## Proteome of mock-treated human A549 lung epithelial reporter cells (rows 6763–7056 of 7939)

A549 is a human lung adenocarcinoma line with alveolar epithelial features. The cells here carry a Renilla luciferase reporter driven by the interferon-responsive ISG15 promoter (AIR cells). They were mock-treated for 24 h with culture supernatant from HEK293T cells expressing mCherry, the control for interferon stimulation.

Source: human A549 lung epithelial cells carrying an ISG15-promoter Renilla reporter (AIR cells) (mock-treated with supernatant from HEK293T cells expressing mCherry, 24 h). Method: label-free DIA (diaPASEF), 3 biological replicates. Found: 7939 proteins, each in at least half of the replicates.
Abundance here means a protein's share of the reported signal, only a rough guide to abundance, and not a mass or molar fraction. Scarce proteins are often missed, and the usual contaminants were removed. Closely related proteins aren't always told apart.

TMEM120B (Transmembrane protein 120B): 22 ppm; REPIN1 (DNA-binding protein REPIN1): 22 ppm; RMND5A (E3 ubiquitin-protein transferase RMND5A): 22 ppm; MAST4 (Microtubule-associated serine/threonine-protein kinase 4): 22 ppm; FBXL8 (F-box/LRR-repeat protein 8): 22 ppm; KLHL20 (Kelch-like protein 20): 22 ppm; ADCK5 (Uncharacterized aarF domain-containing protein kinase 5): 22 ppm; AMBRA1 (Activating molecule in BECN1-regulated autophagy protein 1): 22 ppm; CUL9 (Cullin-9): 22 ppm; ASTE1 (Single-strand DNA endonuclease ASTE1): 22 ppm.
BANP (Protein BANP): 22 ppm; WWC3 (Protein WWC3): 22 ppm; FTH1 (Ferritin heavy chain): 22 ppm; CARD10 (Caspase recruitment domain-containing protein 10): 22 ppm; CLOCK (Circadian locomoter output cycles protein kaput): 22 ppm; NEK3 (Serine/threonine-protein kinase Nek3): 22 ppm; PEG10 (Retrotransposon-derived protein PEG10): 22 ppm; DSC2 (Desmocollin-2): 22 ppm; APBB2 (Amyloid beta precursor protein binding family B member 2): 22 ppm; ZCCHC17 (Zinc finger CCHC domain-containing protein 17): 22 ppm.
NSL1 (Kinetochore-associated protein NSL1 homolog): 22 ppm; DGKZ (Diacylglycerol kinase zeta): 22 ppm; SGO1 (Shugoshin 1): 22 ppm; GARRE1 (Granule associated Rac and RHOG effector protein 1): 22 ppm; TNK1 (Non-receptor tyrosine-protein kinase TNK1): 22 ppm; EMSY (BRCA2-interacting transcriptional repressor EMSY): 22 ppm; RALGAPA2 (Ral GTPase-activating protein subunit alpha-2): 22 ppm; BARD1 (BRCA1-associated RING domain protein 1): 22 ppm; TUBD1 (Tubulin delta chain): 22 ppm; MIS12 (Protein MIS12 homolog): 22 ppm.
TBC1D8 (TBC1 domain family member 8): 22 ppm; Y-FGCZCont00456: 22 ppm; NEDD9 (Enhancer of filamentation 1): 22 ppm; DCTN6 (Dynactin subunit 6): 22 ppm; MUL1 (Mitochondrial ubiquitin ligase activator of NFKB 1): 22 ppm; MYL6B (Myosin light chain 6B): 22 ppm; KLHDC2 (Kelch domain-containing protein 2): 22 ppm; QRICH1 (Transcriptional regulator QRICH1): 22 ppm; CDC25B (M-phase inducer phosphatase 2): 22 ppm; JMJD1C (Probable JmjC domain-containing histone demethylation protein 2C): 22 ppm.
RTN3 (Reticulon-3): 22 ppm; WIPF1 (WAS/WASL-interacting protein family member 1): 22 ppm; VPS13D (Intermembrane lipid transfer protein VPS13D): 22 ppm; RXRB (Retinoic acid receptor RXR-beta): 22 ppm; FAM118A (Protein FAM118A): 22 ppm; SLITRK6 (SLIT and NTRK-like protein 6): 22 ppm; KAT6A (Histone acetyltransferase KAT6A): 22 ppm; FAAP100 (Fanconi anemia core complex-associated protein 100): 22 ppm; TIMM17B (Mitochondrial import inner membrane translocase subunit Tim17-B): 22 ppm; CAMLG (Guided entry of tail-anchored proteins factor CAMLG): 22 ppm.
TMEM248 (Transmembrane protein 248): 21 ppm; NUAK2 (NUAK family SNF1-like kinase 2): 21 ppm; MPP2 (MAGUK p55 subfamily member 2): 21 ppm; MT-ND4 (NADH-ubiquinone oxidoreductase chain 4): 21 ppm; TBC1D8B (TBC1 domain family member 8B): 21 ppm; GPATCH8 (G patch domain-containing protein 8): 21 ppm; KCTD21 (BTB/POZ domain-containing protein KCTD21): 21 ppm; FBXO42 (F-box only protein 42): 21 ppm; DCBLD1 (Discoidin, CUB and LCCL domain-containing protein 1): 21 ppm; HERPUD2 (Homocysteine-responsive endoplasmic reticulum-resident ubiquitin-like domain member 2 protein): 21 ppm.
SSH1 (Protein phosphatase Slingshot homolog 1): 21 ppm; BRMS1 (Breast cancer metastasis-suppressor 1): 21 ppm; PKNOX1 (Homeobox protein PKNOX1): 21 ppm; PIGN (GPI ethanolamine phosphate transferase 1): 21 ppm; PDE3A (cGMP-inhibited 3',5'-cyclic phosphodiesterase 3A): 21 ppm; MIDEAS (Mitotic deacetylase-associated SANT domain protein): 21 ppm; RBSN (Rabenosyn-5): 21 ppm; ACACB (Acetyl-CoA carboxylase 2): 21 ppm; NAV2 (Neuron navigator 2): 21 ppm; PLCE1 (1-phosphatidylinositol 4,5-bisphosphate phosphodiesterase epsilon-1): 21 ppm.
POLR2I (DNA-directed RNA polymerase II subunit RPB9): 21 ppm; ZNF618 (Zinc finger protein 618): 21 ppm; Y-FGCZCont00360: 21 ppm; ZDHHC20 (Palmitoyltransferase ZDHHC20): 21 ppm; RNF5 (E3 ubiquitin-protein ligase RNF5): 21 ppm; RGPD5 (RANBP2-like and GRIP domain-containing protein 5/6): 21 ppm; MAPKAPK2 (MAP kinase-activated protein kinase 2): 21 ppm; DOCK4 (Dedicator of cytokinesis protein 4): 21 ppm; BLTP3A (Bridge-like lipid transfer protein family member 3A): 21 ppm; SNX14 (Sorting nexin-14): 21 ppm.
RLIM (E3 ubiquitin-protein ligase RLIM): 21 ppm; KAZN (Kazrin): 21 ppm; SNX13 (Sorting nexin-13): 21 ppm; CEP152 (Centrosomal protein of 152 kDa): 21 ppm; STN1 (CST complex subunit STN1): 21 ppm; PTRHD1 (Putative peptidyl-tRNA hydrolase PTRHD1): 21 ppm; NSMAF (Protein FAN): 21 ppm; FSAF1 (40S small subunit processome assembly factor 1): 21 ppm; RPS6KA6 (Ribosomal protein S6 kinase alpha-6): 21 ppm; RBBP8 (DNA endonuclease RBBP8): 21 ppm.
DGLUCY (D-glutamate cyclase, mitochondrial): 21 ppm; BRWD1 (Bromodomain and WD repeat-containing protein 1): 21 ppm; B3GNT2 (N-acetyllactosaminide beta-1,3-N-acetylglucosaminyltransferase 2): 21 ppm; DXO (Decapping and exoribonuclease protein): 21 ppm; SSNA1 (Microtubule nucleation factor SSNA1): 21 ppm; CAMKK1 (Calcium/calmodulin-dependent protein kinase kinase 1): 21 ppm; KDSR (3-ketodihydrosphingosine reductase): 21 ppm; FILIP1 (Filamin-A-interacting protein 1): 21 ppm; TSPAN6 (Tetraspanin-6): 21 ppm; HIF1A (Hypoxia-inducible factor 1-alpha): 21 ppm.
PRKD3 (Serine/threonine-protein kinase D3): 21 ppm; RPP25 (Ribonuclease P protein subunit p25): 21 ppm; ADPRH (ADP-ribosylhydrolase ARH1): 21 ppm; COMMD9 (COMM domain-containing protein 9): 21 ppm; EXTL3 (Exostosin-like 3): 21 ppm; CNKSR2 (Connector enhancer of kinase suppressor of ras 2): 21 ppm; EMB (Embigin): 21 ppm; SHROOM3 (Protein Shroom3): 21 ppm; TMEM37 (Voltage-dependent calcium channel gamma-like subunit): 21 ppm; FBXW5 (F-box/WD repeat-containing protein 5): 21 ppm.
EME1 (Structure-specific endonuclease subunit EME1): 21 ppm; Y-FGCZCont00328: 21 ppm; TAPBP (Tapasin): 21 ppm; CEP250 (Centrosome-associated protein CEP250): 21 ppm; AKT3 (RAC-gamma serine/threonine-protein kinase): 21 ppm; CENPE (Centromere-associated protein E): 21 ppm; VPS13B (Intermembrane lipid transfer protein VPS13B): 21 ppm; ZNF451 (E3 SUMO-protein ligase ZNF451): 21 ppm; KIAA1671 (Uncharacterized protein KIAA1671): 21 ppm; IFT57 (Intraflagellar transport protein 57 homolog): 21 ppm.
ARHGAP39 (Rho GTPase-activating protein 39): 21 ppm; TLK1 (Serine/threonine-protein kinase tousled-like 1): 21 ppm; PHLPP2 (PH domain leucine-rich repeat-containing protein phosphatase 2): 21 ppm; PEDS1 (Plasmanylethanolamine desaturase 1): 21 ppm; FBXL19 (F-box/LRR-repeat protein 19): 21 ppm; COBL (Protein cordon-bleu): 21 ppm; FOXM1 (Forkhead box protein M1): 21 ppm; SERPINE2 (Glia-derived nexin): 21 ppm; MEF2A (Myocyte-specific enhancer factor 2A): 21 ppm; PLPP6 (Polyisoprenoid diphosphate/phosphate phosphohydrolase PLPP6): 21 ppm.
POMT2 (Protein O-mannosyl-transferase 2): 21 ppm; CAPN5 (Calpain-5): 21 ppm; PRELID1 (PRELI domain-containing protein 1, mitochondrial): 21 ppm; DENND2B (DENN domain-containing protein 2B): 21 ppm; ZRANB3 (DNA annealing helicase and endonuclease ZRANB3): 21 ppm; TGOLN2 (Trans-Golgi network integral membrane protein 2): 21 ppm; NDUFB11 (NADH dehydrogenase [ubiquinone] 1 beta subcomplex subunit 11, mitochondrial): 21 ppm; NHSL1 (NHS-like protein 1): 21 ppm; NUF2 (Kinetochore protein Nuf2): 21 ppm; THAP11 (THAP domain-containing protein 11): 21 ppm.
ADAT2 (tRNA-specific adenosine deaminase 2): 21 ppm; Y-FGCZCont00351: 21 ppm; ESS2 (Splicing factor ESS-2 homolog): 21 ppm; TEC (Tyrosine-protein kinase Tec): 21 ppm; KNL1 (Outer kinetochore KNL1 complex subunit KNL1): 21 ppm; CUL7 (Cullin-7): 21 ppm; SKA2 (Spindle and kinetochore-associated protein 2): 21 ppm; FAM76B (Protein FAM76B): 21 ppm; TRERF1 (Transcriptional-regulating factor 1): 21 ppm; CENPU (Centromere protein U): 21 ppm.
RXYLT1 (Ribitol-5-phosphate xylosyltransferase 1): 21 ppm; TSPYL2 (Testis-specific Y-encoded-like protein 2): 21 ppm; RREB1 (Ras-responsive element-binding protein 1): 21 ppm; CTU1 (Cytoplasmic tRNA 2-thiolation protein 1): 21 ppm; UNC13B (Protein unc-13 homolog B): 21 ppm; NAXD (ATP-dependent (S)-NAD(P)H-hydrate dehydratase): 21 ppm; SUOX (Sulfite oxidase, mitochondrial): 21 ppm; FNBP1 (Formin-binding protein 1): 21 ppm; ACBD4 (Acyl-CoA-binding domain-containing protein 4): 21 ppm; KMT5C (Histone-lysine N-methyltransferase KMT5C): 21 ppm.
AHDC1 (Transcription factor Gibbin): 20 ppm; GORAB (RAB6-interacting golgin): 20 ppm; PDGFD (Platelet-derived growth factor D): 20 ppm; AMN1 (Protein AMN1 homolog): 20 ppm; UST (Uronyl 2-sulfotransferase): 20 ppm; INSR (Insulin receptor): 20 ppm; UBE3D (E3 ubiquitin-protein ligase E3D): 20 ppm; RNASEL (2-5A-dependent ribonuclease): 20 ppm; FAM117B (Protein FAM117B): 20 ppm; CHFR (E3 ubiquitin-protein ligase CHFR): 20 ppm.
ABCC5 (ATP-binding cassette sub-family C member 5): 20 ppm; CSGALNACT2 (Chondroitin sulfate N-acetylgalactosaminyltransferase 2): 20 ppm, seen in 2 of 3; EVI5 (Ecotropic viral integration site 5 protein homolog): 20 ppm; FER (Tyrosine-protein kinase Fer): 20 ppm; CLK1 (Dual specificity protein kinase CLK1): 20 ppm; DTNB (Dystrobrevin beta): 20 ppm; ABCD4 (Lysosomal cobalamin transporter ABCD4): 20 ppm; GGT7 (Glutathione hydrolase 7): 20 ppm; NSUN3 (tRNA (cytosine(34)-C(5))-methyltransferase, mitochondrial): 20 ppm; CHML (Rab proteins geranylgeranyltransferase component A 2): 20 ppm.
CLSTN1 (Calsyntenin-1): 20 ppm, seen in 2 of 3; KIF24 (Kinesin-like protein KIF24): 20 ppm; CLCN5 (H(+)/Cl(-) exchange transporter 5): 20 ppm; PCDH9 (Protocadherin-9): 20 ppm; RHBDF2 (Inactive rhomboid protein 2): 20 ppm; WWC2 (Protein WWC2): 20 ppm; MARS2 (Methionine--tRNA ligase, mitochondrial): 20 ppm; OPHN1 (Oligophrenin-1): 20 ppm; N4BP1 (NEDD4-binding protein 1): 20 ppm; CD14 (Monocyte differentiation antigen CD14): 20 ppm.
ADPRM (Manganese-dependent ADP-ribose/CDP-alcohol diphosphatase): 20 ppm; ASPM (Abnormal spindle-like microcephaly-associated protein): 20 ppm; SLC30A5 (Proton-coupled zinc antiporter SLC30A5): 20 ppm; PALB2 (Partner and localizer of BRCA2): 20 ppm; AMMECR1L (AMMECR1-like protein): 20 ppm; MRTFB (Myocardin-related transcription factor B): 20 ppm; SMURF1 (E3 ubiquitin-protein ligase SMURF1): 20 ppm; LRIF1 (Ligand-dependent nuclear receptor-interacting factor 1): 20 ppm; THAP3 (THAP domain-containing protein 3): 20 ppm; TP63 (Tumor protein 63): 20 ppm.
MAP3K11 (Mitogen-activated protein kinase kinase kinase 11): 20 ppm; PDK4 ([Pyruvate dehydrogenase (acetyl-transferring)] kinase isozyme 4, mitochondrial): 20 ppm; RASSF7 (Ras association domain-containing protein 7): 20 ppm; SEC14L2 (SEC14-like protein 2): 20 ppm; ITSN1 (Intersectin-1): 20 ppm; HIVEP2 (Transcription factor HIVEP2): 20 ppm; RFXAP (Regulatory factor X-associated protein): 20 ppm; IL13RA1 (Interleukin-13 receptor subunit alpha-1): 20 ppm; FAM193A (Protein FAM193A): 20 ppm; YEATS2 (YEATS domain-containing protein 2): 20 ppm.
EIF2AK1 (Eukaryotic translation initiation factor 2-alpha kinase 1): 20 ppm; BRPF1 (Peregrin): 20 ppm; SERGEF (Secretion-regulating guanine nucleotide exchange factor): 20 ppm; STARD13 (StAR-related lipid transfer protein 13): 20 ppm; TRIM68 (E3 ubiquitin-protein ligase TRIM68): 20 ppm; USP43 (Ubiquitin carboxyl-terminal hydrolase 43): 20 ppm; ARHGEF17 (Rho guanine nucleotide exchange factor 17): 20 ppm; KPTN (KICSTOR complex protein kaptin): 20 ppm; CASC3 (Protein CASC3): 20 ppm; TRMT13 (tRNA:m(4)X modification enzyme TRM13 homolog): 20 ppm.
AKIRIN2 (Akirin-2): 20 ppm; GALNT10 (Polypeptide N-acetylgalactosaminyltransferase 10): 20 ppm; PKN3 (Serine/threonine-protein kinase N3): 20 ppm; MYO9A (Unconventional myosin-IXa): 20 ppm; TTLL5 (Tubulin polyglutamylase TTLL5): 20 ppm; CALCOCO1 (Calcium-binding and coiled-coil domain-containing protein 1): 20 ppm; EXTL2 (Exostosin-like 2): 20 ppm; TMED4 (Transmembrane emp24 domain-containing protein 4): 20 ppm; NPAT (Protein NPAT): 20 ppm; BRIP1 (Fanconi anemia group J protein): 20 ppm.
Y-FGCZCont00332: 20 ppm; ARAP3 (Arf-GAP with Rho-GAP domain, ANK repeat and PH domain-containing protein 3): 20 ppm; ARHGAP11A (Rho GTPase-activating protein 11A): 20 ppm; BAAT (Bile acid-CoA:amino acid N-acyltransferase): 20 ppm; VSIR (V-type immunoglobulin domain-containing suppressor of T-cell activation): 20 ppm, seen in 2 of 3; PDE3B (cGMP-inhibited 3',5'-cyclic phosphodiesterase 3B): 20 ppm; TNFAIP1 (BTB/POZ domain-containing adapter for CUL3-mediated RhoA degradation protein 2): 20 ppm; MED27 (Mediator of RNA polymerase II transcription subunit 27): 20 ppm; CDR2 (Cerebellar degeneration-related protein 2): 20 ppm; NFATC1 (Nuclear factor of activated T-cells, cytoplasmic 1): 20 ppm.
ERG28 (Ergosterol biosynthetic protein 28 homolog): 20 ppm; ERBB2 (Receptor tyrosine-protein kinase erbB-2): 20 ppm; CHTF8 (Chromosome transmission fidelity protein 8 homolog): 20 ppm; RASA3 (Ras GTPase-activating protein 3): 20 ppm; TMOD2 (Tropomodulin-2): 20 ppm; NMI (N-myc-interactor): 20 ppm; GRK6 (G protein-coupled receptor kinase 6): 20 ppm; TMEM41A (Transmembrane protein 41A): 20 ppm; ST3GAL4 (CMP-N-acetylneuraminate-beta-galactosamide-alpha-2,3-sialyltransferase 4): 20 ppm; RRN3 (RNA polymerase I-specific transcription initiation factor RRN3): 20 ppm.
SRGAP2 (SLIT-ROBO Rho GTPase-activating protein 2): 20 ppm; SAT2 (Thialysine N-epsilon-acetyltransferase): 20 ppm; HCN2 (Potassium/sodium hyperpolarization-activated cyclic nucleotide-gated channel 2): 20 ppm; PIP5K1C (Phosphatidylinositol 4-phosphate 5-kinase type-1 gamma): 20 ppm; PLEKHG2 (Pleckstrin homology domain-containing family G member 2): 20 ppm; MKRN1 (E3 ubiquitin-protein ligase makorin-1): 20 ppm; TRAPPC5 (Trafficking protein particle complex subunit 5): 20 ppm; SDSL (Serine dehydratase-like): 20 ppm; RMI1 (RecQ-mediated genome instability protein 1): 20 ppm; IGFBP2 (Insulin-like growth factor-binding protein 2): 20 ppm.
KDM4A (Lysine-specific demethylase 4A): 20 ppm; PRKACB (cAMP-dependent protein kinase catalytic subunit beta): 20 ppm; PAN2 (PAN2-PAN3 deadenylation complex catalytic subunit PAN2): 20 ppm; MAD2L1BP (MAD2L1-binding protein): 20 ppm; SFXN5 (Sideroflexin-5): 20 ppm; IKBKE (Inhibitor of nuclear factor kappa-B kinase subunit epsilon): 20 ppm; SMPD1 (Sphingomyelin phosphodiesterase): 19 ppm; FEM1B (Protein fem-1 homolog B): 19 ppm; OSMR (Oncostatin-M-specific receptor subunit beta): 19 ppm; NOL3 (Nucleolar protein 3): 19 ppm.
GPRASP2 (G-protein coupled receptor-associated sorting protein 2): 19 ppm; CDC45 (Cell division control protein 45 homolog): 19 ppm; COCH (Cochlin): 19 ppm; TUFT1 (Tuftelin): 19 ppm; PUS3 (tRNA pseudouridine(38/39) synthase): 19 ppm; UGT1A1 (UDP-glucuronosyltransferase 1A1): 19 ppm; JAG1 (Protein jagged-1): 19 ppm; TMEM9B (Transmembrane protein 9B): 19 ppm, seen in 2 of 3; ZBTB7A (Zinc finger and BTB domain-containing protein 7A): 19 ppm; USP36 (Ubiquitin carboxyl-terminal hydrolase 36): 19 ppm.
FKBP14 (Peptidyl-prolyl cis-trans isomerase FKBP14): 19 ppm; PARP14 (Protein mono-ADP-ribosyltransferase PARP14): 19 ppm; IFT88 (Intraflagellar transport protein 88 homolog): 19 ppm; PWWP3A (PWWP domain-containing DNA repair factor 3A): 19 ppm; VHL (von Hippel-Lindau disease tumor suppressor): 19 ppm; PPTC7 (Protein phosphatase PTC7 homolog): 19 ppm; PDIA5 (Protein disulfide-isomerase A5): 19 ppm; TMEM238 (Transmembrane protein 238): 19 ppm; NKTR (NK-tumor recognition protein): 19 ppm; ADO (2-aminoethanethiol dioxygenase): 19 ppm.
PIEZO1 (Piezo-type mechanosensitive ion channel component 1): 19 ppm; OFD1 (Centriole and centriolar satellite protein OFD1): 19 ppm; NOTCH1 (Neurogenic locus notch homolog protein 1): 19 ppm; PIK3R2 (Phosphatidylinositol 3-kinase regulatory subunit beta): 19 ppm.